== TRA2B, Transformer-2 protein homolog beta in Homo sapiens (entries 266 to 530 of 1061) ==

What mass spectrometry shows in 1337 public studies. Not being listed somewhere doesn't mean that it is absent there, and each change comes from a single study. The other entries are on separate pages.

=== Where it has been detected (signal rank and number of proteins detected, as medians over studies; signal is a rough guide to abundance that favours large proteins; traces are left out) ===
- KMS-34 cells — rank 730 of 4700 (1 study)
- HEK293T cells — rank 780 of 5400 (44 studies, middle half 420 to 1200)
- mature monocyte-derived dendritic cells — rank 660 of 3800 (1 study)
- SIG-M5 cells — rank 820 of 5800 (1 study)
- C-28/I2 cells — rank 670 of 3800 (1 study)
- PLB-985 cells — rank 840 of 5900 (1 study)
- ARPE-19 cells — rank 880 of 6600 (2 studies, 650 to 1100)
- EBC-1 cells — rank 770 of 5000 (2 studies, 530 to 1000)
- brain endothelial cells — rank 1000 of 8500 (1 study)
- pericytes (Homo sapiens with Human immunodeficiency virus 1 with Severe acute respiratory syndrome coronavirus 2) — rank 880 of 6500 (1 study)
- iPSC-derived midbrain dopaminergic neurons — rank 900 of 6800 (2 studies, 590 to 1200)
- DLD-1 cells — rank 680 of 3800 (9 studies, middle half 440 to 940)
- 293T cells — rank 810 of 5400 (2 studies, 680 to 930)
- medial ganglionic eminence — rank 300 of 760 (1 study)
- coronary artery endothelial cells — rank 760 of 4700 (3 studies, 630 to 1200)
- Ishikawa cells — rank 810 of 5400 (2 studies, 440 to 1200)
- tumor-associated macrophages — rank 760 of 4700 (2 studies, 340 to 1200)
- intestinal organoid monolayers (Homo sapiens with microbial community) — rank 890 of 6300 (1 study)
- HL-60 cells — rank 840 of 5700 (3 studies, 540 to 2100)
- iPSC-derived neural stem cells — rank 430 of 1500 (1 study)
- Huh7 cells (Homo sapiens with Poliovirus) — rank 470 of 1800 (1 study)
- T47D cells — rank 780 of 4800 (7 studies, 600 to 1800)
- skeletal muscle organoids — rank 340 of 920 (1 study)
- AC16 cells (Homo sapiens with Severe acute respiratory syndrome coronavirus 2) — rank 740 of 4400 (1 study)
- LS1034 cells — rank 1000 of 7900 (1 study)
- KG-1 cells — rank 870 of 6000 (1 study)
- ovarian tumor — rank 970 of 7300 (3 studies, 910 to 1000)
- MCF7 cells — rank 730 of 4200 (31 studies, middle half 500 to 960)
- ChiPS4 cells — rank 700 of 3900 (1 study)
- SCC61 cells — rank 660 of 3300 (1 study)
- HSB-2 cells — rank 660 of 3300 (1 study)
- OCI-AML5 cells — rank 880 of 5900 (1 study)
- HFFF2 cells (Homo sapiens with Human betaherpesvirus 5) — rank 940 of 6800 (1 study)
- craniopharyngioma — rank 690 of 3600 (1 study)
- frontal lobe — rank 620 of 3000 (1 study)
- adipose-derived stem cells — rank 640 of 3100 (1 study)
- cerebellar white matter — rank 340 of 890 (1 study)
- pelvis — rank 850 of 5400 (1 study)
- SNU-387 cells — rank 920 of 6300 (2 studies, 710 to 1100)
- myotubes — rank 700 of 3700 (2 studies, 640 to 750)
- Huh7 cells (Homo sapiens with Severe acute respiratory syndrome coronavirus 2) — rank 890 of 5900 (2 studies, 660 to 1100)
- neural stem cell spheroids — rank 600 of 2600 (1 study)
- iPSC-derived myoblasts — rank 880 of 5700 (1 study)
- 22Rv1 cells — rank 830 of 5100 (8 studies, middle half 660 to 1000)
- gastric cancer cell lines — rank 1000 of 7500 (1 study)
- HFF-1 cells (Homo sapiens with Monkeypox virus) — rank 640 of 3000 (1 study)
- placental villi (Homo sapiens with Zika virus) — rank 660 of 3200 (1 study)
- cardiac endothelial cells — rank 1100 of 8400 (1 study)
- Capan-2 cells — rank 570 of 2400 (3 studies, 500 to 1000)
- monocyte-derived mature dendritic cells — rank 740 of 3900 (1 study)
- Huh7 xenograft tumor (Homo sapiens with Mus musculus) — rank 780 of 4400 (1 study)
- SF188 cells — rank 620 of 2800 (1 study)
- BeWo b30 cells — rank 750 of 4000 (1 study)
- intrahepatic cholangiocarcinoma cell lines — rank 610 of 2700 (1 study)
- ascending colon — rank 560 of 2300 (1 study)
- lung endothelial cells — rank 1100 of 8500 (1 study)
- mature monocyte-derived dendritic cells (Homo sapiens with human herpesvirus 1) — rank 730 of 3800 (1 study)
- H226 cells — rank 670 of 3100 (1 study)
- monocyte-derived mature dendritic cells (Homo sapiens with Human alphaherpesvirus 2) — rank 740 of 3900 (1 study)
- iPS cells — rank 690 of 3400 (5 studies, 260 to 800)
- pancreatic cancer cells — rank 950 of 6300 (3 studies, 320 to 1200)
- liver sinusoidal endothelial cells — rank 990 of 6800 (1 study)
- endothelial colony forming cells — rank 1100 of 8300 (1 study)
- PEER cells — rank 700 of 3400 (1 study)
- articular chondrocytes — rank 1000 of 7200 (1 study)
- NCI-H292 cells — rank 930 of 6000 (1 study)
- MDA-MB-231 cells — rank 790 of 4300 (38 studies, middle half 610 to 1200)
- MAST109 cells — rank 1100 of 8700 (1 study)
- C3A cells — rank 720 of 3400 (1 study)
- OECM-1 cells — rank 1000 of 6700 (1 study)
- WaGa cells (Homo sapiens with Merkel cell polyomavirus) — rank 790 of 4200 (1 study)
- induced neurons — rank 930 of 5900 (5 studies, 690 to 2500)
- kidney endothelial cells — rank 1100 of 8500 (1 study)
- RCC4 cells — rank 980 of 6300 (1 study)
- HUVEC — rank 990 of 6500 (5 studies, 320 to 2900)
- A549 cells (Homo sapiens with Influenza A virus) — rank 1000 of 7100 (4 studies, 600 to 1600)
- HK-2 cells (Homo sapiens with Severe acute respiratory syndrome coronavirus 2) — rank 820 of 4300 (1 study)
- monocyte-derived macrophages — rank 880 of 5000 (8 studies, middle half 590 to 1300)
- iPSC-derived cardiomyocytes — rank 850 of 4600 (8 studies, middle half 750 to 1000)
- enteroids — rank 990 of 6300 (1 study)
- SK-MEL-239 cells — rank 860 of 4700 (1 study)
- placental villi — rank 720 of 3200 (1 study)
- Mono-Mac-6 cells — rank 980 of 6000 (1 study)
- Mast97 cells — rank 1200 of 8700 (1 study)
- NCI-H838 cells — rank 710 of 3100 (1 study)
- dentate gyrus — rank 890 of 4900 (1 study)
- BxPC-3 cells — rank 740 of 3300 (3 studies, 730 to 950)
- cerebellar cortex — rank 360 of 790 (1 study)
- HFF-1 cells — rank 880 of 4700 (4 studies, 680 to 1200)
- THP-1 macrophages — rank 880 of 4800 (9 studies, middle half 700 to 980)
- iPSC-derived cortical neurons — rank 950 of 5500 (2 studies, 420 to 1500)
- umbilical vein endothelial cells — rank 830 of 4100 (6 studies, 500 to 1200)
- HepAD38 cells — rank 860 of 4400 (1 study)
- lateral ganglionic eminence — rank 360 of 770 (1 study)
- liver endothelial cells — rank 1200 of 8400 (1 study)
- MOLT-16 cells — rank 750 of 3400 (1 study)
- osteosarcoma cells — rank 1100 of 7100 (1 study)
- A549 cells (Homo sapiens with Human adenovirus C serotype 5) — rank 980 of 5600 (1 study)
- induced regulatory T cells — rank 770 of 3500 (1 study)
- BT-549 cells — rank 1000 of 5900 (4 studies, 810 to 1900)
- jejunal mucosa — rank 1100 of 6400 (1 study)
- iPSC-derived neural stem cells (Homo sapiens with Zika virus) — rank 510 of 1500 (1 study)
- SQ20B cells — rank 750 of 3200 (1 study)
- iPSC-derived podocytes — rank 770 of 3400 (1 study)
- circulating osteoprogenitor cells — rank 700 of 2900 (1 study)
- ACHN cells — rank 780 of 3400 (1 study)
- HPAF-II cells — rank 820 of 3800 (2 studies, 570 to 1100)
- limbal epithelial stem cells — rank 850 of 4100 (1 study)
- mature monocyte-derived dendritic cells (Homo sapiens with human herpesvirus 2) — rank 820 of 3800 (1 study)
- monocyte-derived mature dendritic cells (Homo sapiens with Human alphaherpesvirus 1) — rank 830 of 3900 (1 study)
- HCT116 cells — rank 950 of 5100 (34 studies, middle half 790 to 1500)
- U2OS cells — rank 920 of 4800 (20 studies, middle half 760 to 1900)
- QH cells — rank 790 of 3500 (1 study)
- skeletal muscle myotubes — rank 800 of 3600 (1 study)
- SGBS preadipocytes — rank 680 of 2600 (1 study)
- H1792 cells — rank 720 of 2900 (1 study)
- GP2d cells — rank 1100 of 6200 (1 study)
- stem cell-derived islets — rank 920 of 4700 (1 study)
- iPSC-derived neural stem cells (Homo sapiens with Dengue virus) — rank 520 of 1500 (1 study)
- ECRF24 cells — rank 770 of 3300 (1 study)
- keratinocytes — rank 860 of 4100 (6 studies, 400 to 1600)
- HCC38 cells — rank 420 of 960 (1 study)
- low-grade serous ovarian carcinoma cell lines — rank 1000 of 5500 (1 study)
- giant cell tumor of bone cells — rank 1100 of 7000 (1 study)
- peripheral blood leukocytes — rank 860 of 4100 (1 study)
- BT12 cells — rank 660 of 2400 (1 study)
- N/TERT keratinocytes — rank 940 of 4700 (1 study)
- Ewing sarcoma xenograft tumors (Homo sapiens with Mus musculus) — rank 1000 of 5600 (1 study)
- KCNR cells — rank 1300 of 8700 (1 study)
- metastatic pancreatic ductal adenocarcinoma tumor — rank 1100 of 7000 (1 study)
- activated CD4+ T cells — rank 810 of 3400 (1 study)
- BPH1 cells — rank 550 of 1600 (1 study)
- Caki-1 cells — rank 730 of 2800 (2 studies, 720 to 730)
- breast lobules — rank 420 of 900 (1 study)
- A549 cells — rank 1100 of 6300 (28 studies, middle half 720 to 1800)
- 2102Ep cells — rank 780 of 3200 (1 study)
- D283 Med cells — rank 1400 of 9600 (1 study)
- RKO cells — rank 1000 of 5200 (9 studies, middle half 860 to 1100)
- iPSC-derived midbrain progenitor cells — rank 1100 of 6700 (1 study)
- small airway — rank 720 of 2600 (1 study)
- RPTEC/TERT1 cells — rank 810 of 3300 (2 studies, 630 to 990)
- LNCaP-abl cells — rank 610 of 1900 (1 study)
- medulla-derived Silk-Ovarioids — rank 340 of 580 (1 study)
- Huh1 cells — rank 1100 of 5900 (2 studies, 510 to 1600)
- brain — rank 1100 of 5700 (2 studies, 770 to 1400)
- Panc-1 cells — rank 1100 of 5900 (7 studies, 560 to 2000)
- chorionic villus — rank 370 of 680 (1 study)
- bone marrow mesenchymal progenitor cells — rank 840 of 3500 (1 study)
- iPSC-derived microglia — rank 1200 of 6500 (3 studies, 1000 to 2000)
- astrocytes — rank 900 of 4000 (3 studies, 780 to 1200)
- C1R cells — rank 680 of 2200 (1 study)
- BJ-5ta cells — rank 1100 of 6400 (1 study)
- endometrium — rank 900 of 4000 (1 study)
- lung airway cells — rank 550 of 1500 (1 study)
- H1688 cells — rank 670 of 2200 (1 study)
- pancreatic tumor — rank 1300 of 7600 (3 studies, 680 to 1700)
- HFFF2 cells — rank 1200 of 6700 (1 study)
- Caco-2 cells (Homo sapiens with Severe acute respiratory syndrome coronavirus 2) — rank 1000 of 5100 (4 studies, 620 to 1500)
- dorsal subventricular zone — rank 400 of 770 (1 study)
- AGS cells — rank 1100 of 5300 (3 studies, 600 to 1200)
- MCF10A cells — rank 850 of 3400 (11 studies, middle half 710 to 1000)
- peripheral blood mononuclear cells — rank 1100 of 5900 (5 studies, 560 to 1600)
- Purkinje cells — rank 850 of 3400 (1 study)
- MDA-MB-468 cells — rank 1100 of 5600 (5 studies, 620 to 1900)
- CHLA-266 cells — rank 770 of 2700 (1 study)
- germinal vesicle oocytes — rank 1100 of 6000 (1 study)
- duodenum — rank 540 of 1300 (2 studies, 480 to 590)
- blood outgrowth endothelial cells — rank 1300 of 8300 (1 study)
- DAOY cells — rank 1100 of 5900 (2 studies, 700 to 1600)
- SK-OV-3 cells — rank 920 of 3900 (5 studies, 370 to 2100)
- lymphoblastoid cells — rank 760 of 2700 (1 study)
- vertebra — rank 1100 of 5700 (1 study)
- glioblastoma cells — rank 1000 of 5000 (6 studies, 370 to 2900)
- H1299 cells — rank 1300 of 7300 (3 studies, 530 to 3000)
- cultured cancer cells — rank 1400 of 8300 (1 study)
- TEX cells — rank 1200 of 6800 (1 study)
- HFF-1 cells (Homo sapiens with Human betaherpesvirus 5) — rank 1100 of 5100 (1 study)
- subplate — rank 430 of 830 (1 study)
- intracellular in epithelial cells (Pseudomonas aeruginosa with Homo sapiens) — rank 980 of 4200 (1 study)
- A549 cells (Homo sapiens with Influenza B virus) — rank 1100 of 5300 (1 study)
- 786-O cells — rank 660 of 1900 (2 studies, 610 to 700)
- iPSC-derived macrophages — rank 1100 of 5300 (3 studies, 860 to 1300)
- NB4 cells — rank 1100 of 4900 (2 studies, 790 to 1300)
- monocytes — rank 820 of 2900 (4 studies, 500 to 1100)
- Caco-2 cells — rank 1000 of 4500 (7 studies, 390 to 4600)
- BT-20 cells — rank 1200 of 6000 (2 studies, 560 to 1800)
- T24 cells — rank 840 of 3000 (3 studies, 290 to 890)
- exocrine pancreas — rank 1200 of 5800 (2 studies, 1000 to 1300)
- cortex-derived Silk-Ovarioids — rank 370 of 580 (1 study)
- PeTa cells — rank 930 of 3700 (1 study)
- brain microvascular endothelial cells — rank 1100 of 4900 (5 studies, 580 to 1300)
- SCaBER cells — rank 1100 of 5400 (1 study)
- nasal epithelium ALI culture (Homo sapiens with Severe acute respiratory syndrome coronavirus 2) — rank 1000 of 4300 (1 study)
- skin organoid epidermis — rank 1300 of 7100 (1 study)
- bronchial epithelial cells — rank 1000 of 4600 (2 studies, 1000 to 1100)
- Caki-2 cells — rank 710 of 2100 (2 studies, 590 to 830)
- pancreatic duct-like organoids — rank 1100 of 5200 (2 studies, 640 to 1600)
- MKL-1 cells (Homo sapiens with Merkel cell polyomavirus) — rank 980 of 3900 (1 study)
- SK-BR-3 cells — rank 1200 of 5600 (3 studies, 950 to 1800)
- aortic endothelial cells — rank 1200 of 6100 (2 studies, 1000 to 1500)
- esophagus — rank 920 of 3400 (5 studies, 430 to 1900)
- NCI-H23 cells — rank 1200 of 5400 (2 studies, 940 to 1400)
- LNCaP cells — rank 1100 of 5000 (8 studies, middle half 860 to 1400)
- A549-hACE2 cells (Homo sapiens with Severe acute respiratory syndrome coronavirus 2) — rank 1300 of 6700 (1 study)
- PC-3 cells — rank 1200 of 5800 (10 studies, middle half 790 to 1500)
- bronchial epithelial cells (Homo sapiens with Severe acute respiratory syndrome-related coronavirus) — rank 1200 of 5400 (1 study)
- nasal epithelium ALI culture — rank 1000 of 4300 (1 study)
- neural retina — rank 450 of 810 (1 study)
- ovary — rank 960 of 3600 (2 studies, 700 to 1200)
- oral squamous cell carcinoma — rank 1100 of 4600 (1 study)
- UM-UC-3 cells — rank 1000 of 4100 (2 studies, 900 to 1200)
- pancreatic islets — rank 1200 of 5800 (2 studies, 920 to 1500)
- PC-3 and PC-3M cells — rank 830 of 2600 (1 study)
- SK-N-SH cells (Homo sapiens with Severe acute respiratory syndrome coronavirus 2) — rank 1100 of 4600 (1 study)
- HFFF-TERT fibroblasts — rank 1400 of 6900 (2 studies, 1300 to 1400)
- A549-hACE2 cells — rank 1300 of 6700 (1 study)
- N/TERT-1 keratinocytes — rank 1400 of 6900 (1 study)
- SUIT-2 cells — rank 780 of 2300 (2 studies, 460 to 1100)
- dermal lymphatic endothelial cells — rank 1100 of 4600 (1 study)
- skin fibroblasts — rank 1100 of 4500 (6 studies, 590 to 1800)
- chorionic villi — rank 460 of 770 (1 study)
- A549-ACE2 cells (Homo sapiens with Severe acute respiratory syndrome coronavirus 2) — rank 1200 of 5700 (3 studies, 760 to 1600)
- thyroid — rank 730 of 1900 (1 study)
- honeycomb cyst airway — rank 980 of 3500 (1 study)
- distal colon — rank 650 of 1600 (1 study)
- AC16 cells — rank 1300 of 6500 (2 studies, 1100 to 1600)
- bronchial epithelial cells (Homo sapiens with Severe acute respiratory syndrome coronavirus 2) — rank 1200 of 5400 (1 study)
- A-498 cells — rank 1200 of 5300 (2 studies, 800 to 1600)
- gastric tumor tissue immune cells — rank 670 of 1600 (1 study)
- OKF6/TERT1 cells — rank 1100 of 4100 (1 study)
- retinal pigment epithelium — rank 1400 of 7100 (1 study)
- GAMG cells — rank 1400 of 7000 (2 studies, 1200 to 1600)
- HFFF-TERT fibroblasts (Homo sapiens with Vaccinia virus) — rank 1400 of 6900 (2 studies)
- BT-474 cells — rank 1300 of 5800 (4 studies, 590 to 2700)
- CFPAC-1 cells — rank 790 of 2200 (2 studies, 490 to 1100)
- glomeruli — rank 1000 of 3800 (2 studies, 620 to 1500)
- EGI-1 cells — rank 1300 of 5800 (1 study)
- myoblasts (Homo sapiens with Zika virus) — rank 970 of 3300 (1 study)
- QBI-293 cells — rank 1400 of 7000 (1 study)
- granulosa cells — rank 1100 of 4000 (4 studies, 720 to 1900)
- high-grade glioma — rank 1000 of 3500 (2 studies, 740 to 1300)
- skull — rank 1100 of 4200 (2 studies)
- HEK293T cells (Homo sapiens with Human immunodeficiency virus 2) — rank 480 of 810 (1 study)
- A549-ACE2 cells (Homo sapiens with Severe acute respiratory syndrome-related coronavirus) — rank 1300 of 5700 (1 study)
- kidney tubular epithelial cells — rank 1600 of 9200 (1 study)
- proximal colon — rank 680 of 1600 (1 study)
- HCT-15 cells — rank 1300 of 5900 (2 studies, 930 to 1700)
- urinary bladder — rank 960 of 3100 (2 studies, 860 to 1100)
- skin-derived mast cells — rank 1100 of 4100 (1 study)
- myoblasts — rank 1000 of 3400 (1 study)
- bone marrow mesenchymal stem cells — rank 1300 of 5500 (2 studies, 1000 to 1500)
- olfactory mucosa — rank 1000 of 3300 (1 study)
- A549-ACE2 cells — rank 1300 of 5700 (3 studies, 750 to 1600)
- SW1710 cells — rank 880 of 2500 (1 study)
- sonicate fluid — rank 920 of 2700 (1 study)
- epithelial cells — rank 950 of 2900 (1 study)
- MDA-MB-415 cells — rank 1100 of 4000 (1 study)
- thrombus — rank 860 of 2300 (1 study)
- skin mast cells — rank 970 of 2900 (1 study)
- jejunal enterocytes — rank 1400 of 6200 (1 study)
- valve interstitial cells — rank 1600 of 7600 (1 study)
- SW480 and SW620 cells — rank 1100 of 3700 (1 study)
- neuroepithelial stem cells — rank 1000 of 3200 (1 study)
- Tig120 fibroblasts — rank 1100 of 3500 (1 study)
- dental pulp stem cells — rank 1200 of 4400 (1 study)